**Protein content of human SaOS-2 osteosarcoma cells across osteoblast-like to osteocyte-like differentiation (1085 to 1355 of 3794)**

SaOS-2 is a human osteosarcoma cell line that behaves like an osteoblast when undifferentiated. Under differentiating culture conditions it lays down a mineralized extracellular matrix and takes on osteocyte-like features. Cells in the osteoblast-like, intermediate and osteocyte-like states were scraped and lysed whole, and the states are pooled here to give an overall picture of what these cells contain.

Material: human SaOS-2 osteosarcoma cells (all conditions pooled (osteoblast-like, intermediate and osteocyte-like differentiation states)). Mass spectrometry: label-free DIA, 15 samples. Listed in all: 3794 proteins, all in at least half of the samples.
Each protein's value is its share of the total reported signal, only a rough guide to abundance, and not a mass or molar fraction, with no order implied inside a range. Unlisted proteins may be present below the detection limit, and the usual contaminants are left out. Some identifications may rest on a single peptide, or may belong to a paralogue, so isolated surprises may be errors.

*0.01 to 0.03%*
Symbol,Protein name
AASDHPPT,L-aminoadipate-semialdehyde dehydrogenase-phosphopantetheinyl transferase
ABCD3,ATP-binding cassette sub-family D member 3
ABCE1,ATP-binding cassette sub-family E member 1
ACIN1,Apoptotic chromatin condensation inducer in the nucleus
ADRM1,Proteasomal ubiquitin receptor ADRM1
AHDC1,Transcription factor Gibbin
AK5,Adenylate kinase isoenzyme 5
AKAP8,A-kinase anchor protein 8
ALCAM,CD166 antigen
ALDH6A1,"Methylmalonate-semialdehyde/malonate-semialdehyde dehydrogenase [acylating], mitochondrial"
ANAPC1,Anaphase-promoting complex subunit 1
AP3S1,AP-3 complex subunit sigma-1
ARF5,ADP-ribosylation factor 5
ARHGEF2,Rho guanine nucleotide exchange factor 2
ARL8A,ADP-ribosylation factor-like protein 8A
ARPC2,Actin-related protein 2/3 complex subunit 2
ASMTL,Probable bifunctional dTTP/UTP pyrophosphatase/methyltransferase protein
ATP2B1,Plasma membrane calcium-transporting ATPase 1
BABAM1,BRISC and BRCA1-A complex member 1
BAZ1A,Bromodomain adjacent to zinc finger domain protein 1A
BCL10,B-cell lymphoma/leukemia 10
BCL2L1,Bcl-2-like protein 1
BGN,Biglycan
BICD2,Protein bicaudal D homolog 2
BYSL,Bystin
CADM1,Cell adhesion molecule 1
CAPN15,Calpain-15
CASP3,Caspase-3
CBLL1,E3 ubiquitin-protein ligase Hakai
CCDC134,Coiled-coil domain-containing protein 134
CD276,CD276 antigen
CDC42EP1,Cdc42 effector protein 1
CDKN2AIP,CDKN2A-interacting protein
CHP1,Calcineurin B homologous protein 1
CHPF,Chondroitin sulfate synthase 2
CKAP5,Cytoskeleton-associated protein 5
CLPX,"ATP-dependent clpX-like chaperone, mitochondrial"
CNOT1,CCR4-NOT transcription complex subunit 1
CNOT11,CCR4-NOT transcription complex subunit 11
COA3,"Cytochrome c oxidase assembly factor 3 homolog, mitochondrial"
COL14A1,Collagen alpha-1(XIV) chain
COMMD2,COMM domain-containing protein 2
COPG2,Coatomer subunit gamma-2
COTL1,Coactosin-like protein
COX7A2L,"Cytochrome c oxidase subunit 7A2-like, mitochondrial"
CPOX,"Oxygen-dependent coproporphyrinogen-III oxidase, mitochondrial"
CS,Citrate synthase
CST3,Cystatin-C
CSTF3,Cleavage stimulation factor subunit 3
DCPS,m7GpppX diphosphatase
DCTPP1,dCTP pyrophosphatase 1
DDAH1,"N(G),N(G)-dimethylarginine dimethylaminohydrolase 1"
DDX18,ATP-dependent RNA helicase DDX18
DDX27,Probable ATP-dependent RNA helicase DDX27
DDX50,ATP-dependent RNA helicase DDX50
DIP2B,Disco-interacting protein 2 homolog B
DNAJB2,DnaJ homolog subfamily B member 2
DNAJC13,DnaJ homolog subfamily C member 13
DNTTIP2,Deoxynucleotidyltransferase terminal-interacting protein 2
DYNC1LI2,Cytoplasmic dynein 1 light intermediate chain 2
EBNA1BP2,Probable rRNA-processing protein EBP2
ECPAS,Proteasome adapter and scaffold protein ECM29
EEA1,Early endosome antigen 1
EIF4A1,Eukaryotic initiation factor 4A-I
ELOC,Elongin-C
EMC2,ER membrane protein complex subunit 2
EMG1,Ribosomal RNA small subunit methyltransferase NEP1
ENO2,Gamma-enolase
ENOPH1,Enolase-phosphatase E1
ERI3,ERI1 exoribonuclease 3
ERLIN1,Erlin-1
ESYT2,Extended synaptotagmin-2
EXOSC9,Exosome complex component RRP45
FAM91A1,Protein FAM91A1
FBLN2,Fibulin-2
FBN2,Fibrillin-2
FHL3,Four and a half LIM domains protein 3
FLII,Protein flightless-1 homolog
FLNA,Filamin A
FPGT,Fucose-1-phosphate guanylyltransferase
GABPA,GA-binding protein alpha chain
GCN1,Stalled ribosome sensor GCN1
GDF6,Growth/differentiation factor 6
GDI1,Rab GDP dissociation inhibitor alpha
GEMIN4,Gem-associated protein 4
GGH,Gamma-glutamyl hydrolase
GMEB1,Glucocorticoid modulatory element-binding protein 1
GNAI3,Guanine nucleotide-binding protein G(i) subunit alpha-3
GNG10,Guanine nucleotide-binding protein G(I)/G(S)/G(O) subunit gamma-10
GNG2,Guanine nucleotide-binding protein G(I)/G(S)/G(O) subunit gamma-2
GOLIM4,Golgi integral membrane protein 4
GOLPH3,Golgi phosphoprotein 3
GORASP2,Golgi reassembly-stacking protein 2
GPSM1,G-protein-signaling modulator 1
GREM1,Gremlin-1
GSPT1,Eukaryotic peptide chain release factor GTP-binding subunit ERF3A
GSTK1,Glutathione S-transferase kappa 1
GTF3C1,General transcription factor 3C polypeptide 1
GTF3C2,General transcription factor 3C polypeptide 2
HABP2,Factor VII-activating protease
HDAC2,Histone deacetylase 2
HIP1,Huntingtin-interacting protein 1
HIP1R,Huntingtin-interacting protein 1-related protein
HLTF,Helicase-like transcription factor
HMG20A,High mobility group protein 20A
HMGA1,High mobility group protein HMG-I/HMG-Y
HMGN2,Non-histone chromosomal protein HMG-17
HNRNPA1,Heterogeneous nuclear ribonucleoprotein A1
HSF1,Heat shock factor protein 1
HSP90AB4P,Putative heat shock protein HSP 90-beta 4
HSPA14,Heat shock 70 kDa protein 14
IK,Protein Red
KATNAL1,Katanin p60 ATPase-containing subunit A-like 1
KPNA3,Importin subunit alpha-4
LACTB,"Serine beta-lactamase-like protein LACTB, mitochondrial"
LACTB2,Endoribonuclease LACTB2
LAMC1,Laminin subunit gamma-1
LIPA,Lysosomal acid lipase/cholesteryl ester hydrolase
LRRC40,Leucine-rich repeat-containing protein 40
LSG1,Large subunit GTPase 1 homolog
LSM14B,LSM family member 14B
LTA4H,Leukotriene A-4 hydrolase
LYPLA1,Acyl-protein thioesterase 1
LYRM2,LYR motif-containing protein 2
MAN2B1,Lysosomal alpha-mannosidase
MED25,Mediator of RNA polymerase II transcription subunit 25
MESD,LRP chaperone MESD
MIER1,Mesoderm induction early response protein 1
MIPEP,Mitochondrial intermediate peptidase
MRE11,Double-strand break repair protein MRE11
MRPL38,Large ribosomal subunit protein mL38
MRPL41,Large ribosomal subunit protein mL41
MRPL47,Large ribosomal subunit protein uL29m
MRPL58,Large ribosomal subunit protein mL62
MRPS10,Small ribosomal subunit protein uS10m
MRPS2,Small ribosomal subunit protein uS2m
MRPS24,Small ribosomal subunit protein uS3m
MRPS31,Small ribosomal subunit protein mS31
MRPS6,Small ribosomal subunit protein bS6m
MRPS9,Small ribosomal subunit protein uS9m
MRRF,"Ribosome-recycling factor, mitochondrial"
MVP,Major vault protein
NAB2,NGFI-A-binding protein 2
NCAPD2,Condensin complex subunit 1
NDUFB8,"NADH dehydrogenase [ubiquinone] 1 beta subcomplex subunit 8, mitochondrial"
NECTIN2,Nectin-2
NEDD8,Ubiquitin-like protein NEDD8
NHLRC2,NHL repeat-containing protein 2
NIPSNAP1,Protein NipSnap homolog 1
NKRF,NF-kappa-B-repressing factor
NOC2L,Nucleolar complex protein 2 homolog
NOL9,Polynucleotide 5'-hydroxyl-kinase NOL9
NOP2,28S rRNA (cytosine(4447)-C(5))-methyltransferase
NOP58,Nucleolar protein 58
NPC1,NPC intracellular cholesterol transporter 1
NRF1,Nuclear respiratory factor 1
NUDT1,Oxidized purine nucleoside triphosphate hydrolase
NUDT19,Acyl-coenzyme A diphosphatase NUDT19
NUMBL,Numb-like protein
NUP50,Nuclear pore complex protein Nup50
PAWR,PRKC apoptosis WT1 regulator protein
PAXX,Protein PAXX
PCBD1,Pterin-4-alpha-carbinolamine dehydratase
PCDHGA7,Protocadherin gamma-A7
PDCD11,Protein RRP5 homolog
PDGFC,Platelet-derived growth factor C
PDLIM7,PDZ and LIM domain protein 7
PFAS,Phosphoribosylformylglycinamidine synthase
PHF2,Lysine-specific demethylase PHF2
PHRF1,PHD and RING finger domain-containing protein 1
PKN2,Serine/threonine-protein kinase N2
PLIN3,Perilipin-3
PM20D2,Xaa-Arg dipeptidase
POLR2A,DNA-directed RNA polymerase II subunit RPB1
PPP1R10,Serine/threonine-protein phosphatase 1 regulatory subunit 10
PPP1R18,Phostensin
PPP3R1,Calcineurin subunit B type 1
PQBP1,Polyglutamine-binding protein 1
PRKAA1,5'-AMP-activated protein kinase catalytic subunit alpha-1
PRKAR1A,cAMP-dependent protein kinase type I-alpha regulatory subunit
PRKCSH,Glucosidase 2 subunit beta
PRMT1,Protein arginine N-methyltransferase 1
PRRC2A,Protein PRRC2A
PRXL2A,Peroxiredoxin-like 2A
PSMB7,Proteasome subunit beta type-7
PTBP3,Polypyrimidine tract-binding protein 3
PTPN12,Tyrosine-protein phosphatase non-receptor type 12
PTRHD1,Putative peptidyl-tRNA hydrolase PTRHD1
PURA,Transcriptional activator protein Pur-alpha
PUS7,Pseudouridylate synthase 7 homolog
PWP2,Periodic tryptophan protein 2 homolog
RAB21,Ras-related protein Rab-21
RAB35,Ras-related protein Rab-35
RANBP9,Ran-binding protein 9
RBBP4,Histone-binding protein RBBP4
RBFOX2,RNA binding protein fox-1 homolog 2
RBMS2,"RNA-binding motif, single-stranded-interacting protein 2"
REXO2,"Oligoribonuclease, mitochondrial"
RFC1,Replication factor C subunit 1
RFC5,Replication factor C subunit 5
RNF20,E3 ubiquitin-protein ligase BRE1A
RO60,RNA-binding protein RO60
RP2,Protein XRP2
RPL36,Large ribosomal subunit protein eL36
RPRD1B,Regulation of nuclear pre-mRNA domain-containing protein 1B
RPS15A,Small ribosomal subunit protein uS8
RPS27L,Ribosomal protein eS27-like
RRS1,Ribosome biogenesis regulatory protein homolog
RSL24D1,Probable ribosome biogenesis protein RLP24
RTF1,RNA polymerase-associated protein RTF1 homolog
RUNX3,Runt-related transcription factor 3
SCAMP2,Secretory carrier-associated membrane protein 2
SCCPDH,Saccharopine dehydrogenase-like oxidoreductase
SCIN,Scinderin
SDC4,Syndecan-4
SDCBP,Syntenin-1
SEC23A,Protein transport protein Sec23A
SERPINI1,Neuroserpin
SF1,Splicing factor 1
SF3B5,Splicing factor 3B subunit 5
SGSH,N-sulphoglucosamine sulphohydrolase
SH3GL1,Endophilin-A2
SH3GLB2,Endophilin-B2
SH3PXD2B,SH3 and PX domain-containing protein 2B
SLC12A2,Solute carrier family 12 member 2
SLC1A4,Neutral amino acid transporter A
SLIRP,"SRA stem-loop-interacting RNA-binding protein, mitochondrial"
SMPD3,Sphingomyelin phosphodiesterase 3
SNX18,Sorting nexin-18
SP7,Transcription factor Sp7
SPANXB1,Sperm protein associated with the nucleus on the X chromosome B1
SPANXD/SPANXC,Sperm protein associated with the nucleus on the X chromosome D
SRSF10,Serine/arginine-rich splicing factor 10
SRSF2,Serine/arginine-rich splicing factor 2
SRSF6,Serine/arginine-rich splicing factor 6
SSR3,Translocon-associated protein subunit gamma
STK11IP,Serine/threonine-protein kinase 11-interacting protein
STK26,Serine/threonine-protein kinase 26
TIMM10B,Mitochondrial import inner membrane translocase subunit Tim10 B
TIMM22,Mitochondrial import inner membrane translocase subunit Tim22
TIMM44,Mitochondrial import inner membrane translocase subunit TIM44
TM9SF4,Transmembrane 9 superfamily member 4
TMED4,Transmembrane emp24 domain-containing protein 4
TMEM192,Transmembrane protein 192
TOMM5,Mitochondrial import receptor subunit TOM5 homolog
TOR1B,Torsin-1B
TRIP6,Thyroid receptor-interacting protein 6
TSC22D1,TSC22 domain family protein 1
TSC22D4,TSC22 domain family protein 4
TXLNA,Alpha-taxilin
TXN2,"Thioredoxin, mitochondrial"
TXNRD2,"Thioredoxin reductase 2, mitochondrial"
UBE2D1/UBE2D4,Ubiquitin-conjugating enzyme E2 D1
UBE4A,Ubiquitin conjugation factor E4 A
UMPS,Uridine 5'-monophosphate synthase
UQCR10,Cytochrome b-c1 complex subunit 9
USO1,General vesicular transport factor p115
VAMP7,Vesicle-associated membrane protein 7
VAPA,Vesicle-associated membrane protein-associated protein A
WBP4,WW domain-binding protein 4
WDHD1,WD repeat and HMG-box DNA-binding protein 1
WDR3,WD repeat-containing protein 3
WDR33,pre-mRNA 3' end processing protein WDR33
WDR36,WD repeat-containing protein 36
WDR4,tRNA (guanine-N(7)-)-methyltransferase non-catalytic subunit WDR4
WDR82,WD repeat-containing protein 82
WIPF1,WAS/WASL-interacting protein family member 1
WNT11,Protein Wnt-11
WRNIP1,ATPase WRNIP1
ZNF346,Zinc finger protein 346
ZRANB2,Zinc finger Ran-binding domain-containing protein 2